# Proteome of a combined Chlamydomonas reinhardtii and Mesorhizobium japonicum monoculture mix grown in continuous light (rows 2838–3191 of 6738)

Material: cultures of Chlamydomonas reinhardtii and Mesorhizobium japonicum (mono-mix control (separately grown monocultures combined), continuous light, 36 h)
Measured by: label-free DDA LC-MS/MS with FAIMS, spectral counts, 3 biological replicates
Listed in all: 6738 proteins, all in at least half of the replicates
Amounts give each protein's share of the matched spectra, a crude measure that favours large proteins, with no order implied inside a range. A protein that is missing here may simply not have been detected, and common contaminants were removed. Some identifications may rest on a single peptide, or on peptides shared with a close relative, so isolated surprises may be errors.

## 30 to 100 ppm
CHLREDRAFT_190403 Mitochondrial cardiolipin hydrolase from Chlamydomonas reinhardtii
CHLREDRAFT_32523 Acyl-lipid (7-3)-desaturase, chloroplastic from Chlamydomonas reinhardtii
CHLRE_01g007600v5 Chalcone-flavonone isomerase family protein from Chlamydomonas reinhardtii
CHLRE_01g012300v5 Nudix hydrolase domain-containing protein from Chlamydomonas reinhardtii
CHLRE_01g013350v5 Uncharacterized protein from Chlamydomonas reinhardtii
CHLRE_01g016150v5 ADP-ribosylglycohydrolase from Chlamydomonas reinhardtii
CHLRE_01g017300v5 Uncharacterized protein from Chlamydomonas reinhardtii
CHLRE_01g020400v5 WD40 repeat-containing protein SMU1 from Chlamydomonas reinhardtii
CHLRE_01g021150v5 tRNA (uracil(54)-C(5))-methyltransferase from Chlamydomonas reinhardtii
CHLRE_01g021450v5 Cytochrome c-type biogenesis protein H TPR domain-containing protein from Chlamydomonas reinhardtii
CHLRE_01g024950v5 Uncharacterized protein from Chlamydomonas reinhardtii
CHLRE_01g032450v5 Golgi apparatus protein 1 from Chlamydomonas reinhardtii
CHLRE_01g032700v5 Uncharacterized protein from Chlamydomonas reinhardtii
CHLRE_01g035000v5 Uncharacterized protein from Chlamydomonas reinhardtii
CHLRE_01g037850v5 Lipoyl-binding domain-containing protein from Chlamydomonas reinhardtii
CHLRE_01g039900v5 ribonuclease Z from Chlamydomonas reinhardtii
CHLRE_01g047229v5 CDK5RAP3 protein homolog from Chlamydomonas reinhardtii
CHLRE_02g074511v5 K Homology domain-containing protein from Chlamydomonas reinhardtii
CHLRE_02g083550v5 FAD-binding domain-containing protein from Chlamydomonas reinhardtii
CHLRE_02g083600v5 Obg-like ATPase 1 from Chlamydomonas reinhardtii
CHLRE_02g088400v5 PDZ domain-containing protein from Chlamydomonas reinhardtii
CHLRE_02g091850v5 Enoyl-CoA hydratase from Chlamydomonas reinhardtii
CHLRE_02g092950v5 Uncharacterized protein from Chlamydomonas reinhardtii
CHLRE_02g095044v5 CCHC-type domain-containing protein from Chlamydomonas reinhardtii
CHLRE_02g095105v5 Uncharacterized protein from Chlamydomonas reinhardtii
CHLRE_02g095111v5 Uncharacterized protein from Chlamydomonas reinhardtii
CHLRE_02g095133v5 NAD(P)-binding domain-containing protein from Chlamydomonas reinhardtii
CHLRE_02g095650v5 FAD-binding domain-containing protein from Chlamydomonas reinhardtii
CHLRE_02g101850v5 Uncharacterized protein from Chlamydomonas reinhardtii
CHLRE_02g102800v5 DNA-directed RNA polymerases I, II, and III subunit RPABC3 from Chlamydomonas reinhardtii
CHLRE_02g104150v5 Uncharacterized protein from Chlamydomonas reinhardtii
CHLRE_02g109050v5 RAP domain-containing protein from Chlamydomonas reinhardtii
CHLRE_02g114450v5 Uncharacterized protein from Chlamydomonas reinhardtii
CHLRE_02g116450v5 Ribulose-phosphate 3-epimerase from Chlamydomonas reinhardtii
CHLRE_02g119550v5 Uncharacterized protein from Chlamydomonas reinhardtii
CHLRE_02g141506v5 Exportin-T from Chlamydomonas reinhardtii
CHLRE_02g142200v5 Glutathione S-transferase from Chlamydomonas reinhardtii
CHLRE_02g143550v5 Uncharacterized protein from Chlamydomonas reinhardtii
CHLRE_02g143635v5 Uncharacterized protein from Chlamydomonas reinhardtii
CHLRE_02g146950v5 Lariat debranching enzyme C-terminal domain-containing protein from Chlamydomonas reinhardtii
CHLRE_03g146687v5 AMMECR1 domain-containing protein from Chlamydomonas reinhardtii
CHLRE_03g148000v5 Uncharacterized protein from Chlamydomonas reinhardtii
CHLRE_03g149650v5 carotenoid 9,10-dioxygenase from Chlamydomonas reinhardtii
CHLRE_03g151650v5 Uncharacterized protein from Chlamydomonas reinhardtii
CHLRE_03g155200v5 chorismate mutase from Chlamydomonas reinhardtii
CHLRE_03g164350v5 palmitoyl-protein hydrolase from Chlamydomonas reinhardtii
CHLRE_03g173900v5 RING-type E3 ubiquitin transferase from Chlamydomonas reinhardtii
CHLRE_03g181200v5 methylcrotonoyl-CoA carboxylase from Chlamydomonas reinhardtii
CHLRE_03g182600v5 Uncharacterized protein from Chlamydomonas reinhardtii
CHLRE_03g184250v5 EF-hand domain-containing protein from Chlamydomonas reinhardtii
CHLRE_03g184700v5 Peptidase C14 caspase domain-containing protein from Chlamydomonas reinhardtii
CHLRE_03g185200v5 Calcineurin-like phosphoesterase domain-containing protein from Chlamydomonas reinhardtii
CHLRE_03g188500v5 Uncharacterized protein from Chlamydomonas reinhardtii
CHLRE_03g190400v5 Uncharacterized protein from Chlamydomonas reinhardtii
CHLRE_03g193950v5 Ferredoxin-thioredoxin reductase catalytic chain, chloroplastic from Chlamydomonas reinhardtii
CHLRE_03g195850v5 Peptide-methionine (R)-S-oxide reductase from Chlamydomonas reinhardtii
CHLRE_03g199150v5 NAD-dependent epimerase/dehydratase domain-containing protein from Chlamydomonas reinhardtii
CHLRE_03g200000v5 EF-hand domain-containing protein from Chlamydomonas reinhardtii
CHLRE_03g204150v5 Intraflagellar transport protein 80 from Chlamydomonas reinhardtii
CHLRE_03g213425v5 Uncharacterized protein from Chlamydomonas reinhardtii
CHLRE_04g213050v5 Uncharacterized protein from Chlamydomonas reinhardtii
CHLRE_04g217955v5 phosphoserine phosphatase from Chlamydomonas reinhardtii
CHLRE_04g218050v5 RWP-RK domain-containing protein from Chlamydomonas reinhardtii
CHLRE_04g229000v5 Inositol-pentakisphosphate 2-kinase from Chlamydomonas reinhardtii
CHLRE_05g232950v5 Micro-fibrillar-associated protein 1 C-terminal domain-containing protein from Chlamydomonas reinhardtii
CHLRE_05g233305v5 Uncharacterized protein from Chlamydomonas reinhardtii
CHLRE_05g234050v5 Uncharacterized protein from Chlamydomonas reinhardtii
CHLRE_05g238200v5 Uncharacterized protein from Chlamydomonas reinhardtii
CHLRE_05g247851v5 Granulins domain-containing protein from Chlamydomonas reinhardtii
CHLRE_06g254600v5 Uncharacterized protein from Chlamydomonas reinhardtii
CHLRE_06g254800v5 Splicing factor 3B subunit 4 from Chlamydomonas reinhardtii
CHLRE_06g255950v5 Uncharacterized protein from Chlamydomonas reinhardtii
CHLRE_06g256750v5 Acyl-[acyl-carrier-protein] hydrolase from Chlamydomonas reinhardtii
CHLRE_06g259401v5 Methyltransferase domain-containing protein from Chlamydomonas reinhardtii
CHLRE_06g259650v5 Calcineurin-like phosphoesterase domain-containing protein from Chlamydomonas reinhardtii
CHLRE_06g262250v5 Uncharacterized protein from Chlamydomonas reinhardtii
CHLRE_06g262650v5 RAP domain-containing protein from Chlamydomonas reinhardtii
CHLRE_06g263950v5 Cation-transporting P-type ATPase N-terminal domain-containing protein from Chlamydomonas reinhardtii
CHLRE_06g264050v5 Ysc84 actin-binding domain-containing protein from Chlamydomonas reinhardtii
CHLRE_06g267350v5 Amidinotransferase from Chlamydomonas reinhardtii
CHLRE_06g273450v5 Uncharacterized protein from Chlamydomonas reinhardtii
CHLRE_06g277200v5 Dethiobiotin synthase from Chlamydomonas reinhardtii
CHLRE_06g278086v5 Uncharacterized protein from Chlamydomonas reinhardtii
CHLRE_06g278143v5 NAD-dependent epimerase/dehydratase domain-containing protein from Chlamydomonas reinhardtii
CHLRE_06g278167v5 Uncharacterized protein from Chlamydomonas reinhardtii
CHLRE_06g278202v5 Inositol-1-monophosphatase from Chlamydomonas reinhardtii
CHLRE_06g281200v5 Calponin-homology (CH) domain-containing protein from Chlamydomonas reinhardtii
CHLRE_06g285150v5 L-ascorbate peroxidase from Chlamydomonas reinhardtii
CHLRE_06g298100v5 Uncharacterized protein from Chlamydomonas reinhardtii
CHLRE_06g298950v5 Queuosine 5'-phosphate N-glycosylase/hydrolase from Chlamydomonas reinhardtii
CHLRE_06g300650v5 Uncharacterized protein from Chlamydomonas reinhardtii
CHLRE_06g301100v5 Uncharacterized protein from Chlamydomonas reinhardtii
CHLRE_06g301650v5 Uncharacterized protein from Chlamydomonas reinhardtii
CHLRE_06g302750v5 Serine-threonine kinase receptor-associated protein from Chlamydomonas reinhardtii
CHLRE_06g304400v5 SOUL heme-binding protein from Chlamydomonas reinhardtii
CHLRE_06g306700v5 EF-hand domain-containing protein from Chlamydomonas reinhardtii
CHLRE_06g307600v5 Nucleosome assembly protein from Chlamydomonas reinhardtii
CHLRE_06g311700v5 Cilia- and flagella-associated protein 157 from Chlamydomonas reinhardtii
CHLRE_07g313302v5 DNA-directed RNA polymerases I and III subunit RPAC1 from Chlamydomonas reinhardtii
CHLRE_07g313450v5 Uncharacterized protein from Chlamydomonas reinhardtii
CHLRE_07g314550v5 tRNA (guanine-N(7)-)-methyltransferase from Chlamydomonas reinhardtii
CHLRE_07g314600v5 ribose-5-phosphate isomerase from Chlamydomonas reinhardtii
CHLRE_07g320950v5 Alfin N-terminal domain-containing protein from Chlamydomonas reinhardtii
CHLRE_07g325713v5 G-patch domain-containing protein from Chlamydomonas reinhardtii
CHLRE_07g325722v5 DEK-C domain-containing protein from Chlamydomonas reinhardtii
CHLRE_07g325762v5 ATPase AAA-type core domain-containing protein from Chlamydomonas reinhardtii
CHLRE_07g330750v5 Pherophorin domain-containing protein from Chlamydomonas reinhardtii
CHLRE_07g332800v5 U3 small nucleolar RNA-associated protein 22 from Chlamydomonas reinhardtii
CHLRE_07g338250v5 YbaK/aminoacyl-tRNA synthetase-associated domain-containing protein from Chlamydomonas reinhardtii
CHLRE_07g339350v5 Geranylgeranyl transferase type-2 subunit alpha from Chlamydomonas reinhardtii
CHLRE_07g340950v5 Nucleotide-diphospho-sugar transferase domain-containing protein from Chlamydomonas reinhardtii
CHLRE_07g345300v5 UDP-N-acetylglucosamine diphosphorylase from Chlamydomonas reinhardtii
CHLRE_07g345500v5 Uncharacterized protein from Chlamydomonas reinhardtii
CHLRE_07g353230v5 ADP-ribosylhydrolase ARH3 from Chlamydomonas reinhardtii
CHLRE_07g356850v5 UspA domain-containing protein from Chlamydomonas reinhardtii
CHLRE_07g357650v5 Inhibitor of growth protein N-terminal histone-binding domain-containing protein from Chlamydomonas reinhardtii
CHLRE_08g358540v5 YdbS-like PH domain-containing protein from Chlamydomonas reinhardtii
CHLRE_08g358579v5 Uncharacterized protein from Chlamydomonas reinhardtii
CHLRE_08g365632v5 PPM-type phosphatase domain-containing protein from Chlamydomonas reinhardtii
CHLRE_08g367200v5 Uncharacterized protein from Chlamydomonas reinhardtii
CHLRE_08g367550v5 Uncharacterized protein from Chlamydomonas reinhardtii
CHLRE_08g368500v5 Uncharacterized protein from Chlamydomonas reinhardtii
CHLRE_08g368700v5 SET domain-containing protein from Chlamydomonas reinhardtii
CHLRE_08g369150v5 ABC1 atypical kinase-like domain-containing protein from Chlamydomonas reinhardtii
CHLRE_08g377100v5 adenylate kinase from Chlamydomonas reinhardtii
CHLRE_08g381450v5 Uncharacterized protein from Chlamydomonas reinhardtii
CHLRE_08g381800v5 Nudix hydrolase domain-containing protein from Chlamydomonas reinhardtii
CHLRE_08g383550v5 U-box domain-containing protein from Chlamydomonas reinhardtii
CHLRE_08g385450v5 Uncharacterized protein from Chlamydomonas reinhardtii
CHLRE_09g386137v5 Metal-independent alpha-mannosidase from Chlamydomonas reinhardtii
CHLRE_09g387300v5 Pinin/SDK/MemA protein domain-containing protein from Chlamydomonas reinhardtii
CHLRE_09g390100v5 Methyltransferase type 11 domain-containing protein from Chlamydomonas reinhardtii
CHLRE_09g390801v5 Radical SAM core domain-containing protein from Chlamydomonas reinhardtii
CHLRE_09g392579v5 Uncharacterized protein from Chlamydomonas reinhardtii
CHLRE_09g394658v5 NADP-dependent oxidoreductase domain-containing protein from Chlamydomonas reinhardtii
CHLRE_09g396624v5 RING-type domain-containing protein from Chlamydomonas reinhardtii
CHLRE_09g396700v5 Probable acetate kinase from Chlamydomonas reinhardtii
CHLRE_09g397586v5 Protein kinase domain-containing protein from Chlamydomonas reinhardtii
CHLRE_09g402997v5 Uncharacterized protein from Chlamydomonas reinhardtii
CHLRE_09g403145v5 Uncharacterized protein from Chlamydomonas reinhardtii
CHLRE_09g408300v5 Uncharacterized protein from Chlamydomonas reinhardtii
CHLRE_09g408550v5 THIF-type NAD/FAD binding fold domain-containing protein from Chlamydomonas reinhardtii
CHLRE_09g415600v5 CBM20 domain-containing protein from Chlamydomonas reinhardtii
CHLRE_09g416700v5 O-methyltransferase from Chlamydomonas reinhardtii
CHLRE_10g422150v5 Lysosomal Pro-X carboxypeptidase from Chlamydomonas reinhardtii
CHLRE_10g430350v5 Uncharacterized protein from Chlamydomonas reinhardtii
CHLRE_10g446350v5 PsbP C-terminal domain-containing protein from Chlamydomonas reinhardtii
CHLRE_10g446500v5 Uncharacterized protein from Chlamydomonas reinhardtii
CHLRE_10g451400v5 Molybdopterin biosynthesis protein CNX1 from Chlamydomonas reinhardtii
CHLRE_10g454025v5 Peroxisomal membrane protein PEX14 from Chlamydomonas reinhardtii
CHLRE_10g454100v5 Brix domain-containing protein from Chlamydomonas reinhardtii
CHLRE_10g457000v5 Peptidylprolyl isomerase from Chlamydomonas reinhardtii
CHLRE_10g462300v5 PX domain-containing protein from Chlamydomonas reinhardtii
CHLRE_10g464600v5 EF-hand domain-containing protein from Chlamydomonas reinhardtii
CHLRE_11g467568v5 non-specific serine/threonine protein kinase from Chlamydomonas reinhardtii
CHLRE_11g467578v5 Ribosomal eL28/Mak16 domain-containing protein from Chlamydomonas reinhardtii
CHLRE_11g467708v5 Uncharacterized protein from Chlamydomonas reinhardtii
CHLRE_11g467759v5 Uncharacterized protein from Chlamydomonas reinhardtii
CHLRE_11g468750v5 DUF1499 domain-containing protein from Chlamydomonas reinhardtii
CHLRE_11g468950v5 Complex III subunit 9 from Chlamydomonas reinhardtii
CHLRE_11g475050v5 Uncharacterized protein from Chlamydomonas reinhardtii
CHLRE_11g478100v5 SnoaL-like domain-containing protein from Chlamydomonas reinhardtii
CHLRE_11g478950v5 Uncharacterized protein from Chlamydomonas reinhardtii
CHLRE_11g482750v5 Importin N-terminal domain-containing protein from Chlamydomonas reinhardtii
CHLRE_12g483500v5 Peroxin/Ferlin domain-containing protein from Chlamydomonas reinhardtii
CHLRE_12g486400v5 Rab-GAP TBC domain-containing protein from Chlamydomonas reinhardtii
CHLRE_12g486550v5 Flagellar associated protein from Chlamydomonas reinhardtii
CHLRE_12g489950v5 Uncharacterized protein from Chlamydomonas reinhardtii
CHLRE_12g492300v5 NADH:ubiquinone oxidoreductase subunit 10 from Chlamydomonas reinhardtii
CHLRE_12g493400v5 Structural maintenance of chromosomes protein from Chlamydomonas reinhardtii
CHLRE_12g494350v5 Transmembrane 9 superfamily member from Chlamydomonas reinhardtii
CHLRE_12g495800v5 GRIP domain-containing protein from Chlamydomonas reinhardtii
CHLRE_12g496450v5 S1 motif domain-containing protein from Chlamydomonas reinhardtii
CHLRE_12g497700v5 NAD-dependent epimerase/dehydratase domain-containing protein from Chlamydomonas reinhardtii
CHLRE_12g499150v5 Uncharacterized protein from Chlamydomonas reinhardtii
CHLRE_12g499400v5 Peptidyl-prolyl cis-trans isomerase from Chlamydomonas reinhardtii
CHLRE_12g500450v5 Uncharacterized protein from Chlamydomonas reinhardtii
CHLRE_12g500550v5 VWFA domain-containing protein from Chlamydomonas reinhardtii
CHLRE_12g502000v5 IQ motif and ubiquitin-like domain-containing protein from Chlamydomonas reinhardtii
CHLRE_12g503350v5 Plastid lipid-associated protein/fibrillin conserved domain-containing protein from Chlamydomonas reinhardtii
CHLRE_12g504200v5 Uncharacterized protein from Chlamydomonas reinhardtii
CHLRE_12g504950v5 Uricase from Chlamydomonas reinhardtii
CHLRE_12g505200v5 DEAD box RNA helicase from Chlamydomonas reinhardtii
CHLRE_12g506050v5 Suppressor of forked domain-containing protein from Chlamydomonas reinhardtii
CHLRE_12g508350v5 Uncharacterized protein from Chlamydomonas reinhardtii
CHLRE_12g516500v5 Cullin-4 from Chlamydomonas reinhardtii
CHLRE_12g517500v5 Golgin-84 from Chlamydomonas reinhardtii
CHLRE_12g520300v5 Uncharacterized protein from Chlamydomonas reinhardtii
CHLRE_12g525500v5 Gamma-tubulin complex component from Chlamydomonas reinhardtii
CHLRE_12g526750v5 RNA-binding protein 8A from Chlamydomonas reinhardtii
CHLRE_12g526950v5 TFIID subunit TAF5 NTD2 domain-containing protein from Chlamydomonas reinhardtii
CHLRE_12g527600v5 Polyglutamine-binding protein 1 from Chlamydomonas reinhardtii
CHLRE_12g532450v5 UDP-glucose 6-dehydrogenase from Chlamydomonas reinhardtii
CHLRE_12g533800v5 Peptidyl-prolyl cis-trans isomerase from Chlamydomonas reinhardtii
CHLRE_12g536900v5 CobW C-terminal domain-containing protein from Chlamydomonas reinhardtii
CHLRE_12g540650v5 ABC transporter domain-containing protein from Chlamydomonas reinhardtii
CHLRE_12g541600v5 Ysc84 actin-binding domain-containing protein from Chlamydomonas reinhardtii
CHLRE_12g542800v5 DNA-directed RNA polymerase subunit beta from Chlamydomonas reinhardtii
CHLRE_12g543100v5 tRNA (adenine(58)-N(1))-methyltransferase non-catalytic subunit TRM6 from Chlamydomonas reinhardtii
CHLRE_12g545300v5 ENTH domain-containing protein from Chlamydomonas reinhardtii
CHLRE_12g549100v5 RRM domain-containing protein from Chlamydomonas reinhardtii
CHLRE_12g550700v5 phosphoribosylglycinamide formyltransferase 1 from Chlamydomonas reinhardtii
CHLRE_12g560200v5 Glucosamine 6-phosphate N-acetyltransferase from Chlamydomonas reinhardtii
CHLRE_13g563150v5 Uncharacterized protein from Chlamydomonas reinhardtii
CHLRE_13g564000v5 Phosphoglycerate mutase from Chlamydomonas reinhardtii
CHLRE_13g564050v5 PsbP C-terminal domain-containing protein from Chlamydomonas reinhardtii
CHLRE_13g566250v5 Uncharacterized protein from Chlamydomonas reinhardtii
CHLRE_13g575250v5 Protein MON2 homolog from Chlamydomonas reinhardtii
CHLRE_13g579850v5 Endoplasmic reticulum-Golgi intermediate compartment protein 3 from Chlamydomonas reinhardtii
CHLRE_13g583600v5 Uncharacterized protein from Chlamydomonas reinhardtii
CHLRE_13g584850v5 Uncharacterized protein from Chlamydomonas reinhardtii
CHLRE_13g586916v5 Uncharacterized protein from Chlamydomonas reinhardtii
CHLRE_13g587800v5 Uncharacterized protein from Chlamydomonas reinhardtii
CHLRE_13g603000v5 PDEase domain-containing protein from Chlamydomonas reinhardtii
CHLRE_14g608850v5 CSN8/PSMD8/EIF3K domain-containing protein from Chlamydomonas reinhardtii
CHLRE_14g611150v5 Sm protein B from Chlamydomonas reinhardtii
CHLRE_14g613550v5 Uncharacterized protein from Chlamydomonas reinhardtii
CHLRE_14g614400v5 Uncharacterized protein from Chlamydomonas reinhardtii
CHLRE_14g614850v5 Flagellar associated protein from Chlamydomonas reinhardtii
CHLRE_14g615450v5 Uncharacterized protein from Chlamydomonas reinhardtii
CHLRE_14g617600v5 Protease Do-like PDZ domain-containing protein from Chlamydomonas reinhardtii
CHLRE_14g624350v5 Cyanobacterial-type MPBQ/MSBQ methyltransferase from Chlamydomonas reinhardtii
CHLRE_14g625550v5 Flagellar associated protein from Chlamydomonas reinhardtii
CHLRE_14g626500v5 Uncharacterized protein from Chlamydomonas reinhardtii
CHLRE_14g628100v5 RRM domain-containing protein from Chlamydomonas reinhardtii
CHLRE_14g630400v5 NADP-dependent oxidoreductase domain-containing protein from Chlamydomonas reinhardtii
CHLRE_14g632767v5 Phosphotyrosine protein phosphatase I domain-containing protein from Chlamydomonas reinhardtii
CHLRE_15g641000v5 RanBD1 domain-containing protein from Chlamydomonas reinhardtii
CHLRE_15g641200v5 Mitochondrial substrate carrier protein from Chlamydomonas reinhardtii
CHLRE_16g648850v5 Uncharacterized protein from Chlamydomonas reinhardtii
CHLRE_16g652850v5 dolichyl-phosphate beta-glucosyltransferase from Chlamydomonas reinhardtii
CHLRE_16g656500v5 Phospholipid-transporting ATPase from Chlamydomonas reinhardtii
CHLRE_16g656650v5 Uncharacterized protein from Chlamydomonas reinhardtii
CHLRE_16g658526v5 Uncharacterized protein from Chlamydomonas reinhardtii
CHLRE_16g659150v5 RRM domain-containing protein from Chlamydomonas reinhardtii
CHLRE_16g659350v5 Uncharacterized protein from Chlamydomonas reinhardtii
CHLRE_16g661050v5 Uncharacterized protein from Chlamydomonas reinhardtii
CHLRE_16g664850v5 Protein kinase domain-containing protein from Chlamydomonas reinhardtii
CHLRE_16g666550v5 Uncharacterized protein from Chlamydomonas reinhardtii
CHLRE_16g670261v5 Vacuolar protein 14 C-terminal Fig4-binding domain-containing protein from Chlamydomonas reinhardtii
CHLRE_16g670800v5 Tubulin-specific chaperone A from Chlamydomonas reinhardtii
CHLRE_16g672397v5 protein-serine/threonine phosphatase from Chlamydomonas reinhardtii
CHLRE_16g673001v5 Lipid desaturase domain-containing protein from Chlamydomonas reinhardtii
CHLRE_16g674800v5 Plastid lipid-associated protein/fibrillin conserved domain-containing protein from Chlamydomonas reinhardtii
CHLRE_16g676350v5 AAA+ ATPase domain-containing protein from Chlamydomonas reinhardtii
CHLRE_16g677700v5 Nucleoporin NSP1-like C-terminal domain-containing protein from Chlamydomonas reinhardtii
CHLRE_16g679800v5 Dienelactone hydrolase domain-containing protein from Chlamydomonas reinhardtii
CHLRE_16g683450v5 glucose-1-phosphate adenylyltransferase from Chlamydomonas reinhardtii
CHLRE_16g684150v5 DUF7880 domain-containing protein from Chlamydomonas reinhardtii
CHLRE_16g687182v5 SAM domain-containing protein from Chlamydomonas reinhardtii
CHLRE_16g687294v5 Ferredoxin thioredoxin reductase alpha chain domain-containing protein from Chlamydomonas reinhardtii
CHLRE_16g688850v5 Major facilitator superfamily (MFS) profile domain-containing protein from Chlamydomonas reinhardtii
CHLRE_16g690655v5 Uncharacterized protein from Chlamydomonas reinhardtii
CHLRE_16g690767v5 FAD dependent oxidoreductase domain-containing protein from Chlamydomonas reinhardtii
CHLRE_16g692400v5 Uncharacterized protein from Chlamydomonas reinhardtii
CHLRE_16g692800v5 NADP-dependent oxidoreductase domain-containing protein from Chlamydomonas reinhardtii
CHLRE_16g694850v5 Arginine biosynthesis bifunctional protein ArgJ, chloroplastic from Chlamydomonas reinhardtii
CHLRE_17g703600v5 Uncharacterized protein from Chlamydomonas reinhardtii
CHLRE_17g715000v5 33 kDa chaperonin from Chlamydomonas reinhardtii
CHLRE_17g727100v5 GYF domain-containing protein from Chlamydomonas reinhardtii
CHLRE_17g731750v5 Cytochrome P450 from Chlamydomonas reinhardtii
CHLRE_17g732100v5 Protein OSCP1 from Chlamydomonas reinhardtii
CHLRE_17g735350v5 Uncharacterized protein from Chlamydomonas reinhardtii
CHLRE_17g743847v5 U-box domain-containing protein from Chlamydomonas reinhardtii
CHLRE_17g744897v5 Uncharacterized protein from Chlamydomonas reinhardtii
CHLRE_17g745097v5 FAS1 domain-containing protein from Chlamydomonas reinhardtii
CHLRE_24g755847v5 Metallo-beta-lactamase domain-containing protein from Chlamydomonas reinhardtii
cobB Hydrogenobyrinate a,c-diamide synthase from Mesorhizobium japonicum
dapD 2,3,4,5-tetrahydropyridine-2,6-dicarboxylate N-succinyltransferase from Mesorhizobium japonicum
DRC10 Dynein regulatory complex protein 10 from Chlamydomonas reinhardtii
folD1 Bifunctional protein FolD 1 from Mesorhizobium japonicum
glk Glucokinase from Mesorhizobium japonicum
hisH Imidazole glycerol phosphate synthase subunit HisH from Mesorhizobium japonicum
hrcA Heat-inducible transcription repressor HrcA from Mesorhizobium japonicum
ihfB Integration host factor subunit beta from Mesorhizobium japonicum
kdsB 3-deoxy-manno-octulosonate cytidylyltransferase from Mesorhizobium japonicum
mll3945 Probable transcriptional regulatory protein mll3945 from Mesorhizobium japonicum
mll3968 UPF0335 protein mll3968 from Mesorhizobium japonicum
mlr4488 Putative pyruvate, phosphate dikinase regulatory protein from Mesorhizobium japonicum
mlr5504 Nucleoid-associated protein mlr5504 from Mesorhizobium japonicum
murD UDP-N-acetylmuramoylalanine--D-glutamate ligase from Mesorhizobium japonicum
mutS DNA mismatch repair protein MutS from Mesorhizobium japonicum
pyrB Aspartate carbamoyltransferase catalytic subunit from Mesorhizobium japonicum
queF NADPH-dependent 7-cyano-7-deazaguanine reductase from Mesorhizobium japonicum
recR Recombination protein RecR from Mesorhizobium japonicum
rimM Ribosome maturation factor RimM from Mesorhizobium japonicum
rpiA Ribose-5-phosphate isomerase A from Mesorhizobium japonicum
rpmF Large ribosomal subunit protein bL32 from Mesorhizobium japonicum
rsmH Ribosomal RNA small subunit methyltransferase H from Mesorhizobium japonicum
RSP4 Flagellar radial spoke protein 4 from Chlamydomonas reinhardtii
SSNA1 Microtubule nucleation factor SSNA1 from Chlamydomonas reinhardtii
ssuD1 Alkanesulfonate monooxygenase 1 from Mesorhizobium japonicum
thiG Thiazole synthase from Mesorhizobium japonicum
trpA Tryptophan synthase alpha chain from Mesorhizobium japonicum
ureG Urease accessory protein UreG from Mesorhizobium japonicum
WP_010909166.1 NADH:flavin oxidoreductase/NADH oxidase from Mesorhizobium japonicum
WP_010909602.1 glycerol-3-phosphate dehydrogenase from Mesorhizobium japonicum
WP_010909699.1 ribonuclease R from Mesorhizobium japonicum
WP_010909925.1 xanthine dehydrogenase family protein subunit M from Mesorhizobium japonicum
WP_010910208.1 dienelactone hydrolase family protein from Mesorhizobium japonicum
WP_010910385.1 ornithine cyclodeaminase family protein from Mesorhizobium japonicum
WP_010910506.1 NmrA family NAD(P)-binding protein from Mesorhizobium japonicum
WP_010910830.1 mandelate racemase/muconate lactonizing enzyme family protein from Mesorhizobium japonicum
WP_010911026.1 hemolysin family protein from Mesorhizobium japonicum
WP_010911114.1 MaoC family dehydratase from Mesorhizobium japonicum
WP_010911127.1 ABC transporter ATP-binding protein/permease from Mesorhizobium japonicum
WP_010911247.1 transglutaminase family protein from Mesorhizobium japonicum
WP_010911483.1 nucleoside hydrolase from Mesorhizobium japonicum
WP_010911512.1 DUF934 domain-containing protein from Mesorhizobium japonicum
WP_010911518.1 cation:proton antiporter from Mesorhizobium japonicum
WP_010911730.1 threonine/serine dehydratase from Mesorhizobium japonicum
WP_010911946.1 SDR family oxidoreductase from Mesorhizobium japonicum
WP_010912090.1 4-hydroxyproline epimerase from Mesorhizobium japonicum
WP_010912103.1 nucleoside-diphosphate kinase from Mesorhizobium japonicum
WP_010912139.1 site-specific integrase from Mesorhizobium japonicum
WP_010912417.1 FAD-binding oxidoreductase from Mesorhizobium japonicum
WP_010912749.1 pyrimidine 5'-nucleotidase from Mesorhizobium japonicum
WP_010912768.1 LLM class flavin-dependent oxidoreductase from Mesorhizobium japonicum
WP_010912833.1 glutathione S-transferase N-terminal domain-containing protein from Mesorhizobium japonicum
WP_010912952.1 DUF680 domain-containing protein from Mesorhizobium japonicum
WP_010912968.1 CocE/NonD family hydrolase from Mesorhizobium japonicum
WP_010913043.1 dimethyl sulfone monooxygenase SfnG from Mesorhizobium japonicum
WP_010913195.1 sensor domain-containing diguanylate cyclase from Mesorhizobium japonicum
WP_010913274.1 extracellular solute-binding protein from Mesorhizobium japonicum
WP_010913335.1 SH3 domain-containing protein from Mesorhizobium japonicum
WP_010913400.1 ABC transporter substrate-binding protein from Mesorhizobium japonicum
WP_010913432.1 pyridoxal phosphate-dependent aminotransferase from Mesorhizobium japonicum
WP_010913446.1 gamma-glutamyltransferase from Mesorhizobium japonicum
WP_010913799.1 ThiF family adenylyltransferase from Mesorhizobium japonicum
WP_010913895.1 Xaa-Pro peptidase family protein from Mesorhizobium japonicum
WP_010913901.1 cold-shock protein from Mesorhizobium japonicum
WP_010914125.1 PAS domain S-box protein from Mesorhizobium japonicum
WP_010914598.1 aspartate aminotransferase family protein from Mesorhizobium japonicum
WP_010914970.1 glycogen debranching protein GlgX from Mesorhizobium japonicum
WP_010914990.1 asparaginase from Mesorhizobium japonicum
WP_010915466.1 bifunctional riboflavin kinase/FAD synthetase from Mesorhizobium japonicum
WP_010915517.1 4-hydroxyphenylpyruvate dioxygenase from Mesorhizobium japonicum
WP_010915663.1 hypothetical protein from Mesorhizobium japonicum
WP_010915710.1 NAD-dependent epimerase/dehydratase family protein from Mesorhizobium japonicum
WP_010915811.1 ParA family protein from Mesorhizobium japonicum
WP_010915938.1 plasmid partitioning protein RepB from Mesorhizobium japonicum
WP_010916132.1 plasmid partitioning protein RepA from Mesorhizobium japonicum
WP_010916133.1 plasmid partitioning protein RepB from Mesorhizobium japonicum
WP_044547503.1 RNA methyltransferase from Mesorhizobium japonicum
WP_044547564.1 from Mesorhizobium japonicum
WP_044547669.1 DNA alkylation response protein from Mesorhizobium japonicum
WP_044548032.1 UDP-N-acetylmuramate dehydrogenase from Mesorhizobium japonicum
WP_044548688.1 class II aldolase and adducin N-terminal domain-containing protein from Mesorhizobium japonicum
WP_044548764.1 gamma-glutamyl-gamma-aminobutyrate hydrolase family protein from Mesorhizobium japonicum
WP_044550521.1 single-stranded-DNA-specific exonuclease RecJ from Mesorhizobium japonicum
WP_044551679.1 pseudouridine synthase from Mesorhizobium japonicum
WP_044552277.1 DUF5623 domain-containing protein from Mesorhizobium japonicum
WP_080512038.1 phosphoserine phosphatase SerB from Mesorhizobium japonicum
WP_244420747.1 autotransporter outer membrane beta-barrel domain-containing protein from Mesorhizobium japonicum